**ZEAMMB73_Zm00001d033554 Succinate dehydrogenase12 in Zea mays**

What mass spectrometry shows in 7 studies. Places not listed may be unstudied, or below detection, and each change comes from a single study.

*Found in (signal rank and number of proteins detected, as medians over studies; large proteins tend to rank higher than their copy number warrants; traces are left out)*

• root (Zea mays with Herbaspirillum seropedicae); no. 600 of 1000 (1 study)
• root; no. 910 of 2200 (3 studies, 530 to 2100)
• leaf; no. 990 of 1700 (1 study)

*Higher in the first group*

• drought (10 days) vs well-watered, in inbred B73 [RuBisCO-depleted leaf extracts of maize inbred B73]: 1.5× (n=3)

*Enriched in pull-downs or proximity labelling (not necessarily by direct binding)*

• FEA3-TurboID pull-down vs non-transgenic pull-down [streptavidin pull-downs from shoot apices of maize plants treated with biotin vs streptavidin pull-downs from shoot apices of maize non-transgenic plants treated with biotin]: quantified only in FEA3-Turbo (n=3)